## PF3D7_1239000, HD superfamily phosphohydrolase protein, putative, Plasmodium falciparum

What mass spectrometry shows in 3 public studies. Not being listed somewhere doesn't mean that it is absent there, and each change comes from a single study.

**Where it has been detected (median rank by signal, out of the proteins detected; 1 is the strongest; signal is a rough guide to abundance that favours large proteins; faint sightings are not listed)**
gametocytes [rank 1400 of 4300 (1 study)]
asexual blood stage (Plasmodium falciparum with Homo sapiens) [rank 1900 of 5900 (1 study)]
cultured cells [rank 2000 of 3800 (2 studies, 1600 to 2300)]